SLK, Non-specific serine/threonine protein kinase in Bos taurus

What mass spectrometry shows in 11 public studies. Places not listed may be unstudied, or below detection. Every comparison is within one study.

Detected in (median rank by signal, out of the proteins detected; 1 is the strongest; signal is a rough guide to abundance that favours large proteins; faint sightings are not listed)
kidney — #400 of 5200 (1 study)
testis — #680 of 4400 (1 study)
arcuate nucleus — #700 of 4300 (1 study)
4-6 cell embryo — #680 of 1600 (1 study)
rumen epithelium — #970 of 3000 (1 study)
8-12 cell embryo — #840 of 1600 (1 study)
embryo — #1000 of 1700 (1 study)
myoblasts — #1800 of 4800 (1 study)
blastocyst — #1200 of 2200 (2 studies, 890 to 1600)
anterior pituitary — #1700 of 3800 (1 study)

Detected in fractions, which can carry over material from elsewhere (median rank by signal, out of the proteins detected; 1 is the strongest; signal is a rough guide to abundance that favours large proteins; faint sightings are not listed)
oviduct, decellularized extracellular matrix — #430 of 2500 (1 study)
uterine fluid, extracellular vesicles — #550 of 2100 (1 study)
ovarian medulla, decellularized extracellular matrix — #600 of 2200 (1 study)